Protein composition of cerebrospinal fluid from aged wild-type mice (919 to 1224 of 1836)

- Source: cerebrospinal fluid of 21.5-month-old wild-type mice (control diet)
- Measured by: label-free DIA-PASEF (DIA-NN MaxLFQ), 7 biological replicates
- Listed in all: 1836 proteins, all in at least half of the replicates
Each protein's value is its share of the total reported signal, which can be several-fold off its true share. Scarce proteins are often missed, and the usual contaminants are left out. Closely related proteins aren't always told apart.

- Tgm2 Protein-glutamine gamma-glutamyltransferase 2 [P21981] — 71 ppm
- Ptprk Receptor-type tyrosine-protein phosphatase kappa [P35822] — 71 ppm
- Map2k1 Dual specificity mitogen-activated protein kinase kinase 1 [P31938] — 71 ppm
- Dnm1 Dynamin-1 [P39053] — 71 ppm
- Anpep Aminopeptidase N [P97449] — 71 ppm
- Myh9 Myosin-9 [Q8VDD5] — 70 ppm
- Gstm5 Glutathione S-transferase Mu 5 [P48774] — 70 ppm
- F9 Coagulation factor IX [P16294] — 70 ppm
- Nt5c 5'(3')-deoxyribonucleotidase, cytosolic type [Q9JM14] — 70 ppm
- Psma2 Proteasome subunit alpha type-2 [P49722] — 70 ppm
- Scrn1 Secernin-1 [Q9CZC8] — 70 ppm
- Pgls 6-phosphogluconolactonase [Q9CQ60] — 70 ppm
- Lta4h Leukotriene A-4 hydrolase [P24527] — 69 ppm
- Cyb5a Cytochrome b5 [P56395] — 69 ppm, detected in 6 of 7
- Klk8 Kallikrein-8 [Q61955] — 69 ppm, detected in 5 of 7
- Col12a1 Collagen alpha-1(XII) chain [Q60847] — 69 ppm
- Marcks Myristoylated alanine-rich C-kinase substrate [P26645] — 69 ppm, detected in 6 of 7
- Il6st Interleukin-6 receptor subunit beta [Q00560] — 69 ppm
- Atic Bifunctional purine biosynthesis protein ATIC [Q9CWJ9] — 69 ppm
- Pdia4 Protein disulfide-isomerase A4 [P08003] — 68 ppm
- Calu Calumenin [O35887] — 68 ppm
- Pcsk1 Neuroendocrine convertase 1 [P63239] — 68 ppm
- Npdc1 Neural proliferation differentiation and control protein 1 [Q64322] — 68 ppm
- Rpl18 Large ribosomal subunit protein eL18 [P35980] — 67 ppm
- Golm1 Golgi membrane protein 1 [Q91XA2] — 67 ppm
- Rps12 Small ribosomal subunit protein eS12 [P63323] — 67 ppm
- Pafah1b1 Platelet-activating factor acetylhydrolase IB subunit beta [P63005] — 67 ppm
- Reck Reversion-inducing cysteine-rich protein with Kazal motifs [Q9Z0J1] — 67 ppm
- Nit2 Omega-amidase NIT2 [Q9JHW2] — 67 ppm
- Add1 Alpha-adducin [Q9QYC0] — 67 ppm
- Dnpep Aspartyl aminopeptidase [Q9Z2W0] — 67 ppm
- Nqo2 Ribosyldihydronicotinamide dehydrogenase [quinone] [Q9JI75] — 67 ppm
- Nme1 Nucleoside diphosphate kinase A [P15532] — 67 ppm
- Arhgdib Rho GDP-dissociation inhibitor 2 [Q61599] — 66 ppm
- Chst15 Carbohydrate sulfotransferase 15 [Q91XQ5] — 66 ppm
- Ezr Ezrin [P26040] — 66 ppm
- Actr2 Actin-related protein 2 [P61161] — 66 ppm
- Xdh Xanthine dehydrogenase/oxidase [Q00519] — 66 ppm
- Spring1 SREBP regulating gene protein [Q8BTG6] — 65 ppm
- Mbl2 Mannose-binding protein C [P41317] — 65 ppm
- Ptgr2 Prostaglandin reductase 2 [Q8VDQ1] — 65 ppm
- Hyou1 Hypoxia up-regulated protein 1 [Q9JKR6] — 65 ppm
- Pcdh7 Protocadherin 7 [A0A0A6YY83] — 65 ppm
- Rpl27 Large ribosomal subunit protein eL27 [P61358] — 65 ppm
- Pdxp Chronophin [P60487] — 65 ppm
- Ranbp1 Ran-specific GTPase-activating protein [P34022] — 65 ppm
- Rps6 Small ribosomal subunit protein eS6 [P62754] — 65 ppm
- Glrx3 Glutaredoxin-3 [Q9CQM9] — 65 ppm, detected in 6 of 7
- Bace1 Beta-secretase 1 [P56818] — 64 ppm
- Cspg4 Chondroitin sulfate proteoglycan 4 [Q8VHY0] — 64 ppm
- Gpc5 Glypican-5 [Q8CAL5] — 64 ppm
- Capzb F-actin-capping protein subunit beta [P47757] — 64 ppm
- Idi1 Isopentenyl-diphosphate Delta-isomerase 1 [P58044] — 64 ppm
- Nsf Vesicle-fusing ATPase [P46460] — 64 ppm
- Actr1a/Actr1b Alpha-centractin [P61164] — 64 ppm, detected in 6 of 7
- Usp5 Ubiquitin carboxyl-terminal hydrolase 5 [P56399] — 64 ppm
- Aldh9a1 4-trimethylaminobutyraldehyde dehydrogenase [Q9JLJ2] — 64 ppm
- Smpd1 Sphingomyelin phosphodiesterase [Q04519] — 64 ppm
- Q91V76 Ester hydrolase C11orf54 homolog — 63 ppm
- Slc6a1 Sodium- and chloride-dependent GABA transporter 1 [P31648] — 63 ppm
- Nqo1 NAD(P)H dehydrogenase [quinone] 1 [Q64669] — 63 ppm
- Slc12a5 Solute carrier family 12 member 5 [Q91V14] — 63 ppm
- Sfn 14-3-3 protein sigma [O70456] — 63 ppm, detected in 4 of 7
- Kiaa0319 Dyslexia-associated protein KIAA0319 homolog [Q5SZV5] — 63 ppm
- Col5a1 Collagen alpha-1(V) chain [O88207] — 63 ppm
- Serpinb1a Leukocyte elastase inhibitor A [Q9D154] — 63 ppm
- Scn1b Sodium channel regulatory subunit beta-1 [P97952] — 63 ppm
- Arpc4 Actin-related protein 2/3 complex subunit 4 [P59999] — 63 ppm
- Col6a1 Collagen alpha-1(VI) chain [Q04857] — 63 ppm
- Nrgn Neurogranin [P60761] — 62 ppm, detected in 5 of 7
- Fkbp3 Peptidyl-prolyl cis-trans isomerase FKBP3 [Q62446] — 62 ppm
- Mxra8 Matrix remodeling-associated protein 8 [Q9DBV4] — 62 ppm
- Ighv1-77 Immunoglobulin heavy variable 1-77 [A0A0B4J1M0] — 62 ppm, detected in 6 of 7
- Msln Mesothelin [Q61468] — 62 ppm
- Prss23 Serine protease 23 [Q9D6X6] — 62 ppm
- Hspa4 Heat shock 70 kDa protein 4 [Q61316] — 61 ppm
- Mgam Maltase-glucoamylase [A0A571BF69] — 61 ppm
- Actn1 Alpha-actinin-1 [Q7TPR4] — 61 ppm
- Hdgf Hepatoma-derived growth factor [P51859] — 61 ppm
- Ptprm Receptor-type tyrosine-protein phosphatase mu [P28828] — 61 ppm
- Cntnap2 Contactin-associated protein-like 2 [Q9CPW0] — 61 ppm
- Prkar1a cAMP-dependent protein kinase type I-alpha regulatory subunit [Q9DBC7] — 61 ppm
- Rcn2 Reticulocalbin-2 [Q8BP92] — 61 ppm
- Dctn2 Dynactin subunit 2 [Q99KJ8] — 61 ppm, detected in 6 of 7
- Hk1 Hexokinase-1 [P17710] — 60 ppm
- St8sia5 Alpha-2,8-sialyltransferase 8E [P70126] — 60 ppm
- Bcam Basal cell adhesion molecule [Q9R069] — 60 ppm
- Aldh1l1 Cytosolic 10-formyltetrahydrofolate dehydrogenase [Q8R0Y6] — 60 ppm
- Rpl35 Large ribosomal subunit protein uL29 [Q6ZWV7] — 59 ppm, detected in 6 of 7
- Cd55 Complement decay-accelerating factor, GPI-anchored [Q61475] — 59 ppm
- Folr1 Folate receptor alpha [P35846] — 59 ppm, detected in 6 of 7
- Col4a2 Collagen alpha-2(IV) chain [P08122] — 59 ppm
- Adk Adenosine kinase [P55264] — 59 ppm
- Fbln7 Fibulin-7 [Q501P1] — 59 ppm
- Gnb1/Gnb2 Guanine nucleotide-binding protein G(I)/G(S)/G(T) subunit beta-1 [P62874] — 59 ppm
- Gpm6a Neuronal membrane glycoprotein M6-a [P35802] — 59 ppm
- Ighv3-1 Immunoglobulin heavy variable 3-1 [A0A075B5S6] — 59 ppm, detected in 6 of 7
- Omd Osteomodulin [O35103] — 59 ppm
- Idh3a Isocitrate dehydrogenase [NAD] subunit alpha, mitochondrial [Q9D6R2] — 58 ppm
- Ppp5c Serine/threonine-protein phosphatase 5 [Q60676] — 58 ppm
- Prdx3 Thioredoxin-dependent peroxide reductase, mitochondrial [P20108] — 58 ppm
- Syt1 Synaptotagmin-1 [P46096] — 58 ppm
- Atox1 Copper transport protein ATOX1 [O08997] — 58 ppm
- Gmfb Glia maturation factor beta [Q9CQI3] — 58 ppm
- Hagh Hydroxyacylglutathione hydrolase, mitochondrial [Q99KB8] — 58 ppm
- Il18bp Interleukin-18-binding protein [Q9Z0M9] — 58 ppm
- Tgfb2 Transforming growth factor beta-2 proprotein [P27090] — 58 ppm
- Mia3 Transport and Golgi organization protein 1 homolog [Q8BI84] — 58 ppm
- Cmpk2 UMP-CMP kinase 2, mitochondrial [Q3U5Q7] — 58 ppm, detected in 6 of 7
- Mapt Microtubule-associated protein tau [P10637] — 58 ppm
- Lama1 Laminin subunit alpha-1 [P19137] — 58 ppm
- Atp1b1 Sodium/potassium-transporting ATPase subunit beta-1 [P14094] — 58 ppm
- Me1 NADP-dependent malic enzyme [P06801] — 57 ppm
- Rpl7 Large ribosomal subunit protein uL30 [P14148] — 57 ppm
- Man1c1 alpha-1,2-Mannosidase [Q6NXK9] — 57 ppm
- Fgl2 Fibroleukin [P12804] — 57 ppm, detected in 5 of 7
- Sptbn1 Spectrin beta chain, non-erythrocytic 1 [Q62261] — 57 ppm
- Rps18 Small ribosomal subunit protein uS13 [P62270] — 57 ppm
- Csrp1 Cysteine and glycine-rich protein 1 [P97315] — 57 ppm
- Hspa1b/Hspa1a Heat shock 70 kDa protein 1B [P17879] — 57 ppm
- Rdx Radixin [P26043] — 57 ppm
- Sulf2 Extracellular sulfatase Sulf-2 [Q8CFG0] — 57 ppm
- Spr Sepiapterin reductase [Q64105] — 56 ppm
- Glod4 Glyoxalase domain-containing protein 4 [Q9CPV4] — 56 ppm
- Ldlr Low-density lipoprotein receptor [P35951] — 56 ppm
- Enpp4 Bis(5'-adenosyl)-triphosphatase enpp4 [Q8BTJ4] — 56 ppm
- Igkv9-120 Immunoglobulin kappa chain variable 9-120 [P01639] — 56 ppm, detected in 6 of 7
- Rab7a Ras-related protein Rab-7a [P51150] — 56 ppm
- Itpa Inosine triphosphate pyrophosphatase [Q9D892] — 56 ppm
- Golim4 Golgi integral membrane protein 4 [Q8BXA1] — 56 ppm
- Dlk2 Protein delta homolog 2 [Q8K1E3] — 56 ppm
- Tmem132b Transmembrane protein 132B [F7BAB2] — 55 ppm
- Masp2 Mannan-binding lectin serine protease 2 [Q91WP0] — 55 ppm, detected in 6 of 7
- Igf1 Insulin-like growth factor 1 [P05017] — 55 ppm
- Gfra1 GDNF family receptor alpha-1 [P97785] — 55 ppm
- Obp1a Odorant-binding protein 1a [Q9D3H2] — 55 ppm
- Itgbl1 Integrin beta-like protein 1 [Q8VDV0] — 55 ppm
- Pcdh9 Protocadherin 9 [F8VPK8] — 55 ppm
- Cela2a Chymotrypsin-like elastase family member 2A [P05208] — 55 ppm
- Ntrk2 BDNF/NT-3 growth factors receptor [P15209] — 55 ppm, detected in 5 of 7
- Lactb2 Endoribonuclease LACTB2 [Q99KR3] — 55 ppm
- Pgghg Protein-glucosylgalactosylhydroxylysine glucosidase [Q8BP56] — 55 ppm
- Rab4b Ras-related protein Rab-4B [Q91ZR1] — 54 ppm, detected in 6 of 7
- Psat1 Phosphoserine aminotransferase [Q99K85] — 54 ppm
- Hnrnpk Heterogeneous nuclear ribonucleoprotein K [P61979] — 54 ppm
- Tnc Tenascin [Q80YX1] — 54 ppm
- Flnb Filamin-B [Q80X90] — 54 ppm, detected in 5 of 7
- Plec Plectin [Q9QXS1] — 54 ppm
- Sdc4 Syndecan-4 [O35988] — 54 ppm
- Eci1 Enoyl-CoA delta isomerase 1, mitochondrial [P42125] — 54 ppm
- Golm2 Protein GOLM2 [Q6P2L7] — 53 ppm
- Banf1 Barrier-to-autointegration factor [O54962] — 53 ppm
- Csad Cysteine sulfinic acid decarboxylase [Q9DBE0] — 53 ppm, detected in 6 of 7
- Ugp2 UTP--glucose-1-phosphate uridylyltransferase [Q91ZJ5] — 53 ppm
- Esm1 Endothelial cell-specific molecule 1 [Q9QYY7] — 53 ppm
- Nectin1 Nectin-1 [Q9JKF6] — 53 ppm
- Adgrb2 Adhesion G protein-coupled receptor B2 [Q8CGM1] — 53 ppm
- Pepd Xaa-Pro dipeptidase [Q11136] — 53 ppm
- Ighv1-18 Immunoglobulin heavy variable V1-18 [A0A075B5U4] — 53 ppm
- Tmem132e Transmembrane protein 132E [Q6IEE6] — 52 ppm
- Glud1 Glutamate dehydrogenase 1, mitochondrial [P26443] — 52 ppm
- Rad23a UV excision repair protein RAD23 homolog A [P54726] — 52 ppm, detected in 6 of 7
- Papln Papilin [Q9EPX2] — 52 ppm
- Dcbld2 Discoidin, CUB and LCCL domain-containing protein 2 [Q91ZV3] — 52 ppm
- Ctse Cathepsin E [P70269] — 52 ppm, detected in 6 of 7
- Sned1 Sushi, nidogen and EGF-like domain-containing protein 1 [Q70E20] — 52 ppm
- Efna1 Ephrin-A1 [P52793] — 52 ppm
- Ccl9 C-C motif chemokine 9 [P51670] — 52 ppm
- Gnpda1 Glucosamine-6-phosphate deaminase 1 [O88958] — 52 ppm, detected in 6 of 7
- Rps11 Small ribosomal subunit protein uS17 [P62281] — 51 ppm
- Bdh2 Dehydrogenase/reductase SDR family member 6 [Q8JZV9] — 51 ppm, detected in 6 of 7
- Cbln4 Cerebellin-4 [Q8BME9] — 51 ppm, detected in 6 of 7
- Pithd1 PITH domain-containing protein 1 [Q8BWR2] — 51 ppm
- Pa2g4 Proliferation-associated protein 2G4 [P50580] — 51 ppm
- H2-L H-2 class I histocompatibility antigen, L-D alpha chain [P01897] — 50 ppm
- Uap1l1 UDP-N-acetylhexosamine pyrophosphorylase-like protein 1 [Q3TW96] — 50 ppm
- Otub1 Ubiquitin thioesterase OTUB1 [Q7TQI3] — 50 ppm
- Fstl5 Follistatin-related protein 5 [Q8BFR2] — 50 ppm
- Psme1 Proteasome activator complex subunit 1 [P97371] — 50 ppm
- Lasp1 LIM and SH3 domain protein 1 [Q61792] — 50 ppm
- Ptges3 Prostaglandin E synthase 3 [Q9R0Q7] — 50 ppm
- Gla Alpha-galactosidase A [P51569] — 49 ppm
- Cpd Carboxypeptidase D [O89001] — 49 ppm
- Nudc Nuclear migration protein nudC [O35685] — 49 ppm
- Aars1 Alanine--tRNA ligase, cytoplasmic [Q8BGQ7] — 49 ppm
- Ppic Peptidyl-prolyl cis-trans isomerase C [P30412] — 49 ppm, detected in 6 of 7
- Adipoq Adiponectin [Q60994] — 49 ppm
- Septin4 Septin-4 [P28661] — 49 ppm, detected in 4 of 7
- Pof1b Protein POF1B [Q8K4L4] — 48 ppm, detected in 4 of 7
- Ckmt1 Creatine kinase U-type, mitochondrial [P30275] — 48 ppm, detected in 5 of 7
- Ltbp1 Latent-transforming growth factor beta-binding protein 1 [Q8CG19] — 48 ppm
- Bin1 Myc box-dependent-interacting protein 1 [O08539] — 48 ppm
- Arpc1b Actin-related protein 2/3 complex subunit 1B [Q9WV32] — 48 ppm
- Glg1 Golgi apparatus protein 1 [Q61543] — 48 ppm
- Slitrk5 SLIT and NTRK-like protein 5 [Q810B7] — 48 ppm, detected in 6 of 7
- Gstt1 Glutathione S-transferase theta-1 [Q64471] — 48 ppm
- Dnm1l Dynamin-1-like protein [Q8K1M6] — 48 ppm, detected in 4 of 7
- Rpl4 Large ribosomal subunit protein uL4 [Q9D8E6] — 48 ppm
- Lgi3 Leucine-rich repeat LGI family member 3 [Q8K406] — 48 ppm
- Gusb Beta-glucuronidase [P12265] — 48 ppm
- Dync1i2 Cytoplasmic dynein 1 intermediate chain 2 [O88487] — 48 ppm
- Slc12a2 Solute carrier family 12 member 2 [P55012] — 48 ppm
- Grb2 Growth factor receptor-bound protein 2 [Q60631] — 48 ppm, detected in 6 of 7
- Pcdhga11 Protocadherin gamma A11 [Q91XY8] — 48 ppm
- Ndufab1 Acyl carrier protein, mitochondrial [Q9CR21] — 48 ppm
- Actn4 Alpha-actinin-4 [P57780] — 47 ppm
- Copb2 Coatomer subunit beta' [O55029] — 47 ppm
- Slpi Antileukoproteinase [P97430] — 47 ppm, detected in 5 of 7
- Igf2r Cation-independent mannose-6-phosphate receptor [Q07113] — 47 ppm
- Pafah1b3 Platelet-activating factor acetylhydrolase IB subunit alpha1 [Q61205] — 47 ppm
- Wscd1 Sialate:O-sulfotransferase 1 [Q80XH4] — 47 ppm
- Gstm4 Glutathione S-transferase Mu 4 [Q8R5I6] — 47 ppm, detected in 6 of 7
- Myl12b/Myl9 Myosin regulatory light chain 12B [Q3THE2] — 47 ppm
- Rpl22 Large ribosomal subunit protein eL22 [P67984] — 46 ppm
- Rnpep Aminopeptidase B [Q8VCT3] — 46 ppm
- Adh1 Alcohol dehydrogenase 1 [P00329] — 46 ppm
- Ddah2 Putative hydrolase DDAH2 [Q99LD8] — 46 ppm, detected in 6 of 7
- Mesd LRP chaperone MESD [Q9ERE7] — 46 ppm
- Unc5d Netrin receptor UNC5D [Q8K1S2] — 46 ppm, detected in 6 of 7
- Capg Macrophage-capping protein [P24452] — 46 ppm, detected in 6 of 7
- Lgmn Legumain [O89017] — 46 ppm
- Ctsf Cathepsin F [Q9R013] — 46 ppm
- Ptpa Serine/threonine-protein phosphatase 2A activator [P58389] — 46 ppm
- Ppp2r1a Serine/threonine-protein phosphatase 2A 65 kDa regulatory subunit A alpha isoform [Q76MZ3] — 46 ppm
- Fkbp4 Peptidyl-prolyl cis-trans isomerase FKBP4 [P30416] — 45 ppm
- Amy2a5 Pancreatic alpha-amylase 2a5 [P00688] — 45 ppm
- Map4 Microtubule-associated protein 4 [P27546] — 45 ppm
- St8sia1 Alpha-N-acetylneuraminide alpha-2,8-sialyltransferase [Q64687] — 45 ppm, detected in 6 of 7
- Decr1 2,4-dienoyl-CoA reductase [(3E)-enoyl-CoA-producing], mitochondrial [Q9CQ62] — 45 ppm
- Ethe1 Persulfide dioxygenase ETHE1, mitochondrial [Q9DCM0] — 45 ppm
- Cd93 Complement component C1q receptor [O89103] — 45 ppm
- Mthfd1 C-1-tetrahydrofolate synthase, cytoplasmic [Q922D8] — 45 ppm
- Rpl34 Large ribosomal subunit protein eL34 [Q9D1R9] — 45 ppm
- Pafah1b2 Platelet-activating factor acetylhydrolase IB subunit alpha2 [Q61206] — 45 ppm
- Pcdhgc5 Pcdhgc5 protein [Q91XW9] — 44 ppm
- Nlgn3 Neuroligin-3 [Q8BYM5] — 44 ppm
- Pcbd1 Pterin-4-alpha-carbinolamine dehydratase [P61458] — 44 ppm
- Aldh4a1 Delta-1-pyrroline-5-carboxylate dehydrogenase, mitochondrial [Q8CHT0] — 44 ppm
- Blvra Biliverdin reductase A [Q9CY64] — 44 ppm
- Ndst1 Bifunctional heparan sulfate N-deacetylase/N-sulfotransferase 1 [Q3UHN9] — 44 ppm
- Cap1 Adenylyl cyclase-associated protein 1 [P40124] — 44 ppm
- Eif4a1 Eukaryotic initiation factor 4A-I [P60843] — 44 ppm
- QNG1 Queuosine 5'-phosphate N-glycosylase/hydrolase [G3X8U3] — 44 ppm
- Anxa6 Annexin A6 [P14824] — 44 ppm
- Hars1 Histidine--tRNA ligase, cytoplasmic [Q61035] — 44 ppm
- Pdia6 Protein disulfide-isomerase A6 [Q922R8] — 43 ppm
- C1qtnf4 Complement C1q tumor necrosis factor-related protein 4 [Q8R066] — 43 ppm
- Psmb5 Proteasome subunit beta type-5 [O55234] — 43 ppm
- Tppp Tubulin polymerization-promoting protein [Q7TQD2] — 43 ppm, detected in 5 of 7
- Notch2 Neurogenic locus notch homolog protein 2 [O35516] — 43 ppm
- Dynll1/Dynll2 Dynein light chain 1, cytoplasmic [P63168] — 43 ppm, detected in 6 of 7
- Chrd Chordin [Q9Z0E2] — 43 ppm
- Crym Ketimine reductase mu-crystallin [O54983] — 43 ppm, detected in 5 of 7
- Map1b Microtubule-associated protein 1B [P14873] — 43 ppm, detected in 6 of 7
- Rps8 Small ribosomal subunit protein eS8 [P62242] — 43 ppm, detected in 6 of 7
- Mpi Mannose-6-phosphate isomerase [Q924M7] — 43 ppm
- Naglu Alpha-N-acetylglucosaminidase [O88325] — 43 ppm
- Pgm2 Phosphopentomutase [Q7TSV4] — 43 ppm
- Stmn1 Stathmin [P54227] — 43 ppm
- Mdga2 MAM domain-containing glycosylphosphatidylinositol anchor protein 2 [P60755] — 43 ppm
- Galnt15 Polypeptide N-acetylgalactosaminyltransferase 15 [Q9D2N8] — 43 ppm
- Sema3f Semaphorin-3F [O88632] — 42 ppm
- Dhdh Trans-1,2-dihydrobenzene-1,2-diol dehydrogenase [Q9DBB8] — 42 ppm
- Ephb4 Ephrin type-B receptor 4 [P54761] — 42 ppm
- Clstn2 Calsyntenin-2 [Q9ER65] — 42 ppm
- Mtap S-methyl-5'-thioadenosine phosphorylase [Q9CQ65] — 42 ppm, detected in 4 of 7
- Rps25 Small ribosomal subunit protein eS25 [P62852] — 42 ppm
- Adgrl2 Adhesion G protein-coupled receptor L2 [Q8JZZ7] — 42 ppm
- Nucb2 Nucleobindin-2 [P81117] — 42 ppm
- Galnt13 Polypeptide N-acetylgalactosaminyltransferase 13 [Q8CF93] — 42 ppm
- Txnl1 Thioredoxin-like protein 1 [Q8CDN6] — 42 ppm
- Pcdhgc3 Protocadherin gamma C3 [Q91XX1] — 42 ppm, detected in 6 of 7
- Tpp1 Tripeptidyl-peptidase 1 [O89023] — 42 ppm
- Olfml2a Olfactomedin-like protein 2A [Q8BHP7] — 41 ppm
- Eea1 Early endosome antigen 1 [Q8BL66] — 41 ppm
- Col15a1 Collagen alpha-1(XV) chain [O35206] — 41 ppm
- Il1r2 Interleukin-1 receptor type 2 [P27931] — 41 ppm
- Tmem9b Transmembrane protein 9B [Q9JJR8] — 41 ppm
- Rack1 Small ribosomal subunit protein RACK1 [P68040] — 41 ppm, detected in 6 of 7
- Maneal Glycoprotein endo-alpha-1,2-mannosidase-like protein [Q6P1J0] — 41 ppm
- Asl Argininosuccinate lyase [Q91YI0] — 41 ppm
- Snd1 Staphylococcal nuclease domain-containing protein 1 [Q78PY7] — 41 ppm
- Rps13 Small ribosomal subunit protein uS15 [P62301] — 41 ppm
- Acy3 N-acyl-aromatic-L-amino acid amidohydrolase (carboxylate-forming) [Q91XE4] — 41 ppm, detected in 6 of 7
- Slc39a10 Zinc transporter ZIP10 [Q6P5F6] — 41 ppm
- Sema3c Semaphorin-3C [Q62181] — 41 ppm
- Add3 Gamma-adducin [Q9QYB5] — 41 ppm
- Tln1 Talin-1 [P26039] — 41 ppm
- Fh Fumarate hydratase, mitochondrial [P97807] — 41 ppm
- Ap2a1 AP-2 complex subunit alpha-1 [P17426] — 40 ppm, detected in 6 of 7
- Scpep1 Retinoid-inducible serine carboxypeptidase [Q920A5] — 40 ppm
- Aprt Adenine phosphoribosyltransferase [P08030] — 40 ppm, detected in 6 of 7
- Gpd1l Glycerol-3-phosphate dehydrogenase 1-like protein [Q3ULJ0] — 40 ppm, detected in 6 of 7
- Erap1 Endoplasmic reticulum aminopeptidase 1 [Q9EQH2] — 40 ppm
- Rab14 Ras-related protein Rab-14 [Q91V41] — 40 ppm, detected in 6 of 7
- Dync1h1 Cytoplasmic dynein 1 heavy chain 1 [Q9JHU4] — 40 ppm
- Nherf1 Na(+)/H(+) exchange regulatory cofactor NHE-RF1 [P70441] — 40 ppm, detected in 6 of 7
- Bcat1 Branched-chain-amino-acid aminotransferase, cytosolic [P24288] — 40 ppm
- Vwa5a von Willebrand factor A domain-containing protein 5A [Q99KC8] — 40 ppm
- Etf1 Eukaryotic peptide chain release factor subunit 1 [Q8BWY3] — 40 ppm, detected in 6 of 7
- Adam15 Disintegrin and metalloproteinase domain-containing protein 15 [O88839] — 40 ppm
- Serpinb9 Leukocyte elastase inhibitor [O08797] — 40 ppm
- Naaa N-acylethanolamine-hydrolyzing acid amidase [Q9D7V9] — 39 ppm, detected in 5 of 7
- Czib CXXC motif containing zinc binding protein [Q8BHG2] — 39 ppm
- Pts 6-pyruvoyl tetrahydrobiopterin synthase [Q9R1Z7] — 39 ppm
- Phgdh D-3-phosphoglycerate dehydrogenase [Q61753] — 39 ppm, detected in 6 of 7